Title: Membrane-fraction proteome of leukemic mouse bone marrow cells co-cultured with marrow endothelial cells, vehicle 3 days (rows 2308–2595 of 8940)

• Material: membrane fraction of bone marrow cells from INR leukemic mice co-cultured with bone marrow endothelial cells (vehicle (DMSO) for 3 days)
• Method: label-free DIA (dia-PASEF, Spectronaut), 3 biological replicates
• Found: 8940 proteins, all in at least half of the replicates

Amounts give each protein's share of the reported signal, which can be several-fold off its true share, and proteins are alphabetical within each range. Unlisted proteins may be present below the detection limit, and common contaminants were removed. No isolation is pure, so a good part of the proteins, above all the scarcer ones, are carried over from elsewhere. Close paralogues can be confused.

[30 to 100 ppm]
gene,accession,name,usual location
Abca7,Q91V24,ATP-binding cassette sub-family A member 7,cell membrane and Golgi
Abcb1b,P06795,ATP-dependent translocase ABCB1,cell membrane and apical cell membrane
Abcb6,Q9DC29,ATP-binding cassette sub-family B member 6,cell membrane and mitochondrion
Abcb8,Q9CXJ4,Mitochondrial potassium channel ATP-binding subunit,mitochondrion
Abhd10,Q6PE15,"Palmitoyl-protein thioesterase ABHD10, mitochondrial",mitochondrion
Acad11,Q80XL6,Acyl-CoA dehydrogenase family member 11,peroxisome and mitochondrion
Acbd5,Q5XG73,Acyl-CoA-binding domain-containing protein 5,peroxisome
Aco1,P28271,Cytoplasmic aconitate hydratase,cytoplasm and cytosol
Actbl2,Q8BFZ3,Beta-actin-like protein 2,cytoplasm and cytoskeleton
Actn2,Q9JI91,Alpha-actinin-2,cytoplasm and myofibril
Adar,Q99MU3,Double-stranded RNA-specific adenosine deaminase,cytoplasm and nucleus
Adgrf5,G5E8Q8,Adhesion G protein-coupled receptor F5,cell membrane
Adprh,P54923,ADP-ribosylhydrolase ARH1,
Adrm1,Q9JKV1,Proteasomal ubiquitin receptor ADRM1,cytoplasm and nucleus
Ago2,Q8CJG0,Protein argonaute-2,cytoplasm and p-body
Agpat5,Q9D1E8,1-acyl-sn-glycerol-3-phosphate acyltransferase epsilon,endoplasmic reticulum and nucleus
Akr1b8,P45377,Aldose reductase-related protein 2,cytoplasm
Aldh7a1,Q9DBF1,Alpha-aminoadipic semialdehyde dehydrogenase,cytoplasm and cytosol
Alg11,Q3TZM9,"GDP-Man:Man(3)GlcNAc(2)-PP-Dol alpha-1,2-mannosyltransferase",endoplasmic reticulum
Alpl,P09242,"Alkaline phosphatase, tissue-nonspecific isozyme",cell membrane and extracellular vesicle membrane
Ankle2,Q6P1H6,Ankyrin repeat and LEM domain-containing protein 2,endoplasmic reticulum
Ap3d1,O54774,AP-3 complex subunit delta-1,cytoplasm and Golgi
Apob,E9Q414,Apolipoprotein B-100,cytoplasm and secreted
Arglu1,Q3UL36,Arginine and glutamate-rich protein 1,nucleus and chromosome
Arhgap17,Q3UIA2,Rho GTPase-activating protein 17,membrane and cytoplasm
Arhgef2,Q60875,Rho guanine nucleotide exchange factor 2,cytoplasm and cytoskeleton
Arl6ip6,Q8BH07,ADP-ribosylation factor-like protein 6-interacting protein 6,nucleus
Arrb2,Q91YI4,Beta-arrestin-2,cytoplasm and nucleus
Ascc1,Q9D8Z1,Activating signal cointegrator 1 complex subunit 1,nucleus
Asl,Q91YI0,Argininosuccinate lyase,
Atp8a1,P70704,Phospholipid-transporting ATPase IA,cytoplasmic vesicle and secretory vesicle
Auh,Q9JLZ3,"Methylglutaconyl-CoA hydratase, mitochondrial",mitochondrion
Blmh,Q8R016,Bleomycin hydrolase,cytoplasm and cytoplasmic granule
Bmp2k,Q91Z96,BMP-2-inducible protein kinase,nucleus
Brd3,Q8K2F0,Bromodomain-containing protein 3,nucleus and chromosome
Btd,Q8CIF4,Biotinidase,secreted and extracellular space
Btk,P35991,Tyrosine-protein kinase BTK,cytoplasm and cell membrane
Cbl,P22682,E3 ubiquitin-protein ligase CBL,cytoplasm and cell membrane
Ccar2,Q8VDP4,Cell cycle and apoptosis regulator protein 2,nucleus and cytoplasm
Ccdc134,Q8C7V8,Coiled-coil domain-containing protein 134,endoplasmic reticulum and secreted
Cd28,P31041,T-cell-specific surface glycoprotein CD28,cell membrane
Cd84,Q18PI6,SLAM family member 5,cell membrane
Cers4,Q9D6J1,Ceramide synthase 4,endoplasmic reticulum
Chordc1,Q9D1P4,Cysteine and histidine-rich domain-containing protein 1,
Chst12,Q99LL3,Carbohydrate sulfotransferase 12,Golgi
Clcn7,O70496,H(+)/Cl(-) exchange transporter 7,lysosome
Clec12a,Q504P2,C-type lectin domain family 12 member A,cell membrane
Clec2i,Q9WVF9,C-type lectin domain family 2 member I,cell membrane
Clta,O08585,Clathrin light chain A,cytoplasmic vesicle membrane and membrane
Cnot3,Q8K0V4,CCR4-NOT transcription complex subunit 3,nucleus and cytoplasm
Cnpy4,Q8BQ47,Protein canopy homolog 4,secreted
Cops7a,Q9CZ04,COP9 signalosome complex subunit 7a,cytoplasm and nucleus
Coq6,Q8R1S0,"Ubiquinone biosynthesis monooxygenase COQ6, mitochondrial",mitochondrion and Golgi
Coq8b,Q566J8,"Atypical kinase COQ8B, mitochondrial",mitochondrion and cytoplasm
Cox5a,P12787,"Cytochrome c oxidase subunit 5A, mitochondrial",mitochondrion
Cpsf2,O35218,Cleavage and polyadenylation specificity factor subunit 2,nucleus
Cpsf3,Q9QXK7,Cleavage and polyadenylation specificity factor subunit 3,nucleus
Crtap,Q9CYD3,Cartilage-associated protein,secreted and extracellular space
Csgalnact2,Q8C1F4,Chondroitin sulfate N-acetylgalactosaminyltransferase 2,Golgi
Csnk2b,P67871,Casein kinase II subunit beta,nucleus
Ctnnbl1,Q9CWL8,Beta-catenin-like protein 1,nucleus
Ctsh,P49935,Pro-cathepsin H,lysosome
Ctsl,P06797,Procathepsin L,lysosome and apical cell membrane
Cul1,Q9WTX6,Cullin-1,
Cyba,Q61462,Cytochrome b-245 light chain,cell membrane
Dctn1,O08788,Dynactin subunit 1,cytoplasm and cytoskeleton
Dctn3,Q9Z0Y1,Dynactin subunit 3,cytoplasm and cytoskeleton
Ddx27,Q921N6,Probable ATP-dependent RNA helicase DDX27,nucleus and nucleolus
Def6,Q8C2K1,Differentially expressed in FDCP 6,cytoplasm and cell membrane
Dhx30,Q99PU8,ATP-dependent RNA helicase DHX30,cytoplasm and mitochondrion
Diaph1,O08808,Protein diaphanous homolog 1,cell membrane and cell projection
Dmac2l,Q9CRA7,"ATP synthase subunit s, mitochondrial",mitochondrion
Dock6,Q8VDR9,Dedicator of cytokinesis protein 6,cytoplasm and perinuclear region
Dpagt1,P42867,UDP-N-acetylglucosamine--dolichyl-phosphate N-acetylglucosaminephosphotransferase,endoplasmic reticulum
Drg2,Q9QXB9,Developmentally-regulated GTP-binding protein 2,nucleus and cytoplasm
Eef1e1,Q9D1M4,Eukaryotic translation elongation factor 1 epsilon-1,cytoplasm and nucleus
Eif4h,Q9WUK2,Eukaryotic translation initiation factor 4H,cytoplasm and perinuclear region
Elp3,Q9CZX0,Elongator complex protein 3,cytoplasm and nucleus
Emc4,Q9CZX9,ER membrane protein complex subunit 4,endoplasmic reticulum
Eno2,P17183,Gamma-enolase,cytoplasm and cell membrane
Entpd5,Q9WUZ9,Ectonucleoside triphosphate diphosphohydrolase 5,endoplasmic reticulum and secreted
Erlec1,Q8VEH8,Endoplasmic reticulum lectin 1,endoplasmic reticulum
Exoc1,Q8R3S6,Exocyst complex component 1,midbody and midbody ring
Exoc6,Q8R313,Exocyst complex component 6,cytoplasm and perinuclear region
Exoc7,O35250,Exocyst complex component 7,cytoplasm and cytosol
Exosc3,Q7TQK4,Exosome complex component RRP40,cytoplasm and nucleus
Exosc4,Q921I9,Exosome complex component RRP41,cytoplasm and nucleus
Exosc5,Q9CRA8,Exosome complex component RRP46,nucleus and nucleolus
Exosc7,Q9D0M0,Exosome complex exonuclease RRP42,nucleus and nucleolus
Faf1,P54731,FAS-associated factor 1,nucleus
Fam20b,Q8VCS3,Glycosaminoglycan xylosylkinase,Golgi
Fars2,Q99M01,"Phenylalanine--tRNA ligase, mitochondrial",mitochondrion
Fnbp1,Q80TY0,Formin-binding protein 1,cytoplasm and cytoskeleton
Fndc3a,Q8BX90,Fibronectin type-III domain-containing protein 3A,Golgi
Fut11,Q8BHC9,GDP-fucose protein O-fucosyltransferase 4,endoplasmic reticulum
Gar1,Q9CY66,H/ACA ribonucleoprotein complex subunit 1,nucleus and nucleolus
Gbp3,Q61107,Guanylate-binding protein 3,cytoplasm and perinuclear region
Gcdh,Q60759,"Glutaryl-CoA dehydrogenase, mitochondrial",mitochondrion
Get1,Q8K0D7,Guided entry of tail-anchored proteins factor 1,endoplasmic reticulum
Glb1l,Q8VC60,Beta-galactosidase-1-like protein,secreted
Glrx,Q9QUH0,Glutaredoxin-1,cytoplasm
Glyr1,Q922P9,Cytokine-like nuclear factor N-PAC,nucleus and chromosome
Gmip,Q6PGG2,GEM-interacting protein,
Gmpr2,Q99L27,GMP reductase 2,
Golga2,Q921M4,Golgin subfamily A member 2,Golgi and endoplasmic reticulum
Gpr137b,Q8BNQ3,Integral membrane protein GPR137B,lysosome
Gps1,Q99LD4,COP9 signalosome complex subunit 1,cytoplasm and nucleus
Gramd1a,Q8VEF1,Protein Aster-A,endoplasmic reticulum and cell membrane
Gstk1,Q9DCM2,Glutathione S-transferase kappa 1,mitochondrion
Gvin1,Q80SU7,Interferon-induced very large GTPase 1,cytoplasm and cytosol
Gyg1,Q9R062,Glycogenin-1,cytoplasm and nucleus
H2-DMa,P28078,"Class II histocompatibility antigen, M alpha chain",late endosome membrane and lysosome
H2az1/H2az2,P0C0S6,Histone H2A.Z,nucleus and chromosome
Hars1,Q61035,"Histidine--tRNA ligase, cytoplasmic",cytoplasm
Hgs,Q99LI8,Hepatocyte growth factor-regulated tyrosine kinase substrate,cytoplasm and early endosome membrane
Hmga2,P52927,High mobility group protein HMGI-C,nucleus
Hsd17b8,P50171,(3R)-3-hydroxyacyl-CoA dehydrogenase,mitochondrion
Hycc1,Q6P9N1,Hyccin,cytoplasm and cytosol
Isg15,Q64339,Ubiquitin-like protein ISG15,cytoplasm and secreted
Isoc2a,P85094,Isochorismatase domain-containing protein 2A,cytoplasm and nucleus
Itpk1,Q8BYN3,Inositol-tetrakisphosphate 1-kinase,
Jpt2,Q6PGH2,Jupiter microtubule associated homolog 2,cytoplasm and nucleus
Kdm3b,Q6ZPY7,Lysine-specific demethylase 3B,nucleus
Kif5b,Q61768,Kinesin-1 heavy chain,cytoplasm and cytoskeleton
Lancl1,O89112,Glutathione S-transferase LANCL1,cytoplasm and cell membrane
Lclat1,Q3UN02,Lysocardiolipin acyltransferase 1,endoplasmic reticulum
Letmd1,Q924L1,LETM1 domain-containing protein 1,mitochondrion and nucleus
Lin7c,O88952,Protein lin-7 homolog C,cell membrane and basolateral cell membrane
Lmf2,Q8C3X8,Lipase maturation factor 2,endoplasmic reticulum
Lrp8,Q924X6,Low-density lipoprotein receptor-related protein 8,cell membrane and secreted
Lsm6,P62313,U6 snRNA-associated Sm-like protein LSm6,cytoplasm and nucleus
Lypla1,P97823,Acyl-protein thioesterase 1,cytoplasm and cell membrane
Mad2l1,Q9Z1B5,Mitotic spindle assembly checkpoint protein MAD2A,nucleus and chromosome
Maip1,Q8BHE8,"m-AAA protease-interacting protein 1, mitochondrial",mitochondrion
Map1lc3a,Q91VR7,Microtubule-associated protein 1 light chain 3 alpha,endomembrane system and cytoplasmic vesicle
Mapre2,Q8R001,Microtubule-associated protein RP/EB family member 2,cytoplasm and cytoskeleton
Marchf5,Q3KNM2,E3 ubiquitin-protein ligase MARCHF5,mitochondrion and endoplasmic reticulum
Mcam,Q8R2Y2,Cell surface glycoprotein MUC18,membrane
Mcm3ap,Q9WUU9,Germinal-center associated nuclear protein,cytoplasm and nucleus
Mcpt8,P43430,Mast cell protease 8,secreted and cytoplasmic granule
Mfn1,Q811U4,Mitofusin-1,mitochondrion
Mfn2,Q80U63,Mitofusin-2,mitochondrion
Mfsd1,Q9DC37,Lysosomal dipeptide transporter MFSD1,lysosome
Mgst3,Q9CPU4,"Glutathione S-transferase 3, mitochondrial",mitochondrion
Mindy1,Q76LS9,Ubiquitin carboxyl-terminal hydrolase MINDY-1,
Mlkl,Q9D2Y4,Mixed lineage kinase domain-like protein,cytoplasm and cell membrane
Mmp8,O70138,Neutrophil collagenase,cytoplasmic granule and secreted
Mocs1,Q5RKZ7,Molybdenum cofactor biosynthesis protein 1,
Mre11,Q61216,Double-strand break repair protein MRE11,nucleus and chromosome
Mroh1,E0CZ22,Maestro heat-like repeat-containing protein family member 1,lysosome
Mrpl12,Q9DB15,Large ribosomal subunit protein bL12m,mitochondrion
Mrpl18,Q9CQL5,Large ribosomal subunit protein uL18m,mitochondrion
Mrpl19,Q9D338,Large ribosomal subunit protein bL19m,mitochondrion
Mrpl9,Q99N94,Large ribosomal subunit protein bL9m,mitochondrion
Mrps18a,Q99N85,Large ribosomal subunit protein mL66,mitochondrion
Mrps18b,Q99N84,Small ribosomal subunit protein mS40,mitochondrion
Msh2,P43247,DNA mismatch repair protein Msh2,nucleus and chromosome
Mtap,Q9CQ65,S-methyl-5'-thioadenosine phosphorylase,cytoplasm and nucleus
Mto1,Q923Z3,"5-taurinomethyluridine-[tRNA] synthase subunit MTO1, mitochondrial",mitochondrion
Mtor,Q9JLN9,Serine/threonine-protein kinase mTOR,lysosome and endoplasmic reticulum
Mvp,Q9EQK5,Major vault protein,cytoplasm and nucleus
Myg1,Q9JK81,MYG1 exonuclease,nucleus and nucleoplasm
Myh1,Q5SX40,Myosin-1,cytoplasm and myofibril
Myo5a,Q99104,Unconventional myosin-Va,
Naa50,Q6PGB6,N-alpha-acetyltransferase 50,cytoplasm and nucleus
Nagpa,Q8BJ48,N-acetylglucosamine-1-phosphodiester alpha-N-acetylglucosaminidase,Golgi
Nars2,Q8BGV0,Asparaginyl-tRNA synthetase,mitochondrion
Ndufa11,Q9D8B4,NADH dehydrogenase [ubiquinone] 1 alpha subcomplex subunit 11,mitochondrion
Ndufaf1,Q9CWX2,"Complex I intermediate-associated protein 30, mitochondrial",mitochondrion
Ndufaf4,Q9D1H6,NADH dehydrogenase [ubiquinone] 1 alpha subcomplex assembly factor 4,mitochondrion and membrane
Ndufs4,Q9CXZ1,"NADH dehydrogenase [ubiquinone] iron-sulfur protein 4, mitochondrial",mitochondrion
Nfu1,Q9QZ23,"NFU1 iron-sulfur cluster scaffold homolog, mitochondrial",mitochondrion and cytoplasm
Nit1,Q8VDK1,Deaminated glutathione amidase,mitochondrion and cytoplasm
Nle1,Q8VEJ4,Notchless protein homolog 1,nucleus and nucleolus
Nlrx1,Q3TL44,NLR family member X1,mitochondrion
Nmt1,O70310,Glycylpeptide N-tetradecanoyltransferase 1,cytoplasm and cytosol
Nol9,Q3TZX8,Polynucleotide 5'-hydroxyl-kinase NOL9,nucleus and nucleolus
Npl,Q9DCJ9,N-acetylneuraminate lyase,cytoplasm
Nt5c3a,Q9D020,Cytosolic 5'-nucleotidase 3A,cytoplasm
Nudt5,Q9JKX6,ADP-sugar pyrophosphatase,nucleus
Nup37,Q9CWU9,Nucleoporin Nup37,chromosome and centromere
Ogt,Q8CGY8,UDP-N-acetylglucosamine--peptide N-acetylglucosaminyltransferase 110 kDa subunit,cytoplasm and nucleus
Ormdl1,Q921I0,ORM1-like protein 1,endoplasmic reticulum
P2rx4,Q9JJX6,P2X purinoceptor 4,cell membrane and lysosome
P3h1,Q3V1T4,Prolyl 3-hydroxylase 1,endoplasmic reticulum and secreted
Pafah2,Q8VDG7,"Platelet-activating factor acetylhydrolase 2, cytoplasmic",cytoplasm and membrane
Pcyt1a,P49586,Choline-phosphate cytidylyltransferase A,cytoplasm and cytosol
Pdp1,Q3UV70,"[Pyruvate dehydrogenase [acetyl-transferring]]-phosphatase 1, mitochondrial",mitochondrion
Pecr,Q99MZ7,Peroxisomal trans-2-enoyl-CoA reductase,peroxisome
Pex1,Q5BL07,Peroxisomal ATPase PEX1,cytoplasm and cytosol
Pex6,Q99LC9,Peroxisomal ATPase PEX6,cytoplasm and cytosol
Phf10,Q9D8M7,PHD finger protein 10,nucleus
Phf8,Q80TJ7,Histone lysine demethylase PHF8,nucleus and nucleolus
Poglut1,Q8BYB9,Protein O-glucosyltransferase 1,endoplasmic reticulum
Polr2b,Q8CFI7,DNA-directed RNA polymerase II subunit RPB2,nucleus
Polr2c,P97760,DNA-directed RNA polymerase II subunit RPB3,nucleus
Ppat,Q8CIH9,Amidophosphoribosyltransferase,
Ppp1r8,Q8R3G1,Nuclear inhibitor of protein phosphatase 1,nucleus
Psmb7,P70195,Proteasome subunit beta type-7,cytoplasm and nucleus
Psmb9,P28076,Proteasome subunit beta type-9,cytoplasm and nucleus
Ptges2,Q8BWM0,Prostaglandin E synthase 2,Golgi and nucleus
Ptpn11,P35235,Tyrosine-protein phosphatase non-receptor type 11,cytoplasm
Ptpra,P18052,Receptor-type tyrosine-protein phosphatase alpha,cell membrane and cell junction
Pura,P42669,Transcriptional activator protein Pur-alpha,nucleus
Pus1,Q9WU56,Pseudouridylate synthase 1 homolog,nucleus and cytoplasm
Qrsl1,Q9CZN8,"Glutamyl-tRNA(Gln) amidotransferase subunit A, mitochondrial",mitochondrion
Rab5if,Q9CQT9,GEL complex subunit OPTI,endoplasmic reticulum and mitochondrion
Rad23b,P54728,UV excision repair protein RAD23 homolog B,nucleus and cytoplasm
Ramp1,Q9WTJ5,Receptor activity-modifying protein 1,cell membrane
Ranbp3,Q9CT10,Ran-binding protein 3,cytoplasm and nucleus
Rap2b,P61226,Ras-related protein Rap-2b,recycling endosome membrane
Rap2c,Q8BU31,Ras-related protein Rap-2c,cytoplasm and recycling endosome membrane
Rb1,P13405,Retinoblastoma-associated protein,nucleus and cytoplasm
Rbm10,Q99KG3,RNA-binding protein 10,nucleus
Rbm17,Q8JZX4,Splicing factor 45,nucleus
Rbpj,P31266,Recombining binding protein suppressor of hairless,nucleus and cytoplasm
Rdh13,Q8CEE7,Retinol dehydrogenase 13,mitochondrion
Resf1,Q5DTW7,Retroelement silencing factor 1,nucleus
Rgs19,Q9CX84,Regulator of G-protein signaling 19,membrane
Rnf31,Q924T7,E3 ubiquitin-protein ligase RNF31,cytoplasm
Rplp1,P47955,Large ribosomal subunit protein P1,
Rps13,P62301,Small ribosomal subunit protein uS15,cytoplasm and nucleus
Rps28,P62858,Small ribosomal subunit protein eS28,cytoplasm and cytosol
Rrp12,Q6P5B0,RRP12-like protein,nucleus and nucleolus
Rusf1,Q91W34,RUS family member 1,membrane
S100a11,P50543,Protein S100-A11,cytoplasm and nucleus
Selenok,Q9JLJ1,Selenoprotein K,endoplasmic reticulum and cell membrane
Selenon,D3Z2R5,Selenoprotein N,endoplasmic reticulum
Sfxn2,Q925N2,Sideroflexin-2,mitochondrion
Sh2b1,Q91ZM2,SH2B adapter protein 1,cytoplasm and membrane
Sh3gl1,Q62419,Endophilin-A2,cytoplasm and early endosome membrane
Skap2,Q3UND0,Src kinase-associated phosphoprotein 2,cytoplasm
Skic8,Q9ERF3,Superkiller complex protein 8,nucleus and cytoplasm
Slc25a16,Q8C0K5,Solute carrier family 25 member 16,mitochondrion
Slc35f6,Q8VE96,Solute carrier family 35 member F6,mitochondrion and lysosome
Smarcc2,Q6PDG5,SWI/SNF complex subunit SMARCC2,nucleus
Smarce1,O54941,SWI/SNF-related matrix-associated actin-dependent regulator of chromatin subfamily E member 1,nucleus
Snrpb2,Q9CQI7,U2 small nuclear ribonucleoprotein B'',nucleus
Sntb1,Q99L88,Beta-1-syntrophin,cell membrane and sarcolemma
Sntb2,Q61235,Beta-2-syntrophin,membrane and cytoplasmic vesicle
Snw1,Q9CSN1,SNW domain-containing protein 1,nucleus
Snx3,O70492,Sorting nexin-3,early endosome and cytoplasmic vesicle
Snx9,Q91VH2,Sorting nexin-9,cytoplasmic vesicle membrane and cell membrane
Spg21,Q9CQC8,Maspardin,cytoplasm
Srebf2,Q3U1N2,Sterol regulatory element-binding protein 2,endoplasmic reticulum and Golgi
Srsf10,Q9R0U0,Serine/arginine-rich splicing factor 10,nucleus
Srsf4,Q8VE97,Serine/arginine-rich splicing factor 4,nucleus
St3gal1,P54751,"CMP-N-acetylneuraminate-beta-galactosamide-alpha-2,3-sialyltransferase 1",Golgi and secreted
Stk3,Q9JI10,Serine/threonine-protein kinase 3,cytoplasm and nucleus
Stk4,Q9JI11,Serine/threonine-protein kinase 4,cytoplasm and nucleus
Stub1,Q9WUD1,E3 ubiquitin-protein ligase CHIP,cytoplasm and nucleus
Suox,Q8R086,"Sulfite oxidase, mitochondrial",mitochondrion
Taok1,Q5F2E8,Serine/threonine-protein kinase TAO1,cytoplasm
Tax1bp1,Q3UKC1,Tax1-binding protein 1 homolog,cytoplasm and mitochondrion
Tbca,P48428,Tubulin-specific chaperone A,cytoplasm and cytoskeleton
Tex10,Q3URQ0,Testis-expressed protein 10,nucleus and nucleolus
Thumpd1,Q99J36,THUMP domain-containing protein 1,
Timm29,Q8BGX2,Mitochondrial import inner membrane translocase subunit Tim29,mitochondrion
Tle3,Q08122,Transducin-like enhancer protein 3,nucleus
Tmem35b,Q3U0Y2,Transmembrane protein 35B,membrane
Tmf1,B9EKI3,TATA element modulatory factor,cytoplasm and nucleus
Tmpo,Q61033,"Lamina-associated polypeptide 2, isoforms alpha/zeta",nucleus and chromosome
Tmsb4x,P20065,Thymosin beta-4,cytoplasm and cytoskeleton
Tnpo3,Q6P2B1,Transportin-3,nucleus and cytoplasm
Tor4a,Q8BH02,Torsin-4A,membrane
Tpd52,Q62393,Tumor protein D52,
Trrap,Q80YV3,Transformation/transcription domain-associated protein,nucleus
Ttc27,Q8CD92,Tetratricopeptide repeat protein 27,
Ttll12,Q3UDE2,Tubulin--tyrosine ligase-like protein 12,cytoplasm and midbody
Tubb6,Q922F4,Tubulin beta-6 chain,cytoplasm and cytoskeleton
Txlna,Q6PAM1,Alpha-taxilin,
Txn2,P97493,"Thioredoxin, mitochondrial",mitochondrion
Tyw1,Q8BJM7,S-adenosyl-L-methionine-dependent tRNA 4-demethylwyosine synthase TYW1,
Ube2z,Q3UE37,Ubiquitin-conjugating enzyme E2 Z,cytoplasm and nucleus
Urod,P70697,Uroporphyrinogen decarboxylase,cytoplasm and cytosol
Vps11,Q91W86,Vacuolar protein sorting-associated protein 11 homolog,late endosome membrane and lysosome
Vps16,Q920Q4,Vacuolar protein sorting-associated protein 16 homolog,late endosome membrane and lysosome
Vps25,Q9CQ80,Vacuolar protein-sorting-associated protein 25,cytoplasm and endosome membrane
Vps39,Q8R5L3,Vam6/Vps39-like protein,cytoplasm and lysosome
Vps45,P97390,Vacuolar protein sorting-associated protein 45,Golgi and endosome membrane
Vps51,Q3UVL4,Vacuolar protein sorting-associated protein 51 homolog,Golgi and recycling endosome
Vti1a,O89116,Vesicle transport through interaction with t-SNAREs homolog 1A,Golgi
Wars1,P32921,"Tryptophan--tRNA ligase, cytoplasmic",cytoplasm
Wdr82,Q8BFQ4,WD repeat-containing protein 82,nucleus and chromosome
Wwox,Q91WL8,WW domain-containing oxidoreductase,cytoplasm and nucleus
Yipf3,Q3UDR8,Protein YIPF3,cell membrane and Golgi
Zw10,O54692,Centromere/kinetochore protein zw10 homolog,cytoplasm and endoplasmic reticulum
Zyx,Q62523,Zyxin,cytoplasm and cytoskeleton